**Mfsd2b (Sphingosine-1-phosphate transporter MFSD2B) in Mus musculus**

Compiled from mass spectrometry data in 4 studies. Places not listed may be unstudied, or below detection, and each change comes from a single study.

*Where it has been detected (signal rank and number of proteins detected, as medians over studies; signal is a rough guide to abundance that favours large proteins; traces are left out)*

bone marrow [rank 3800 of 7600 (2 studies, 3700 to 4000)]
spleen [rank 4200 of 7400 (2 studies, 4000 to 4400)]
splenic red pulp macrophages [rank 4000 of 6400 (1 study)]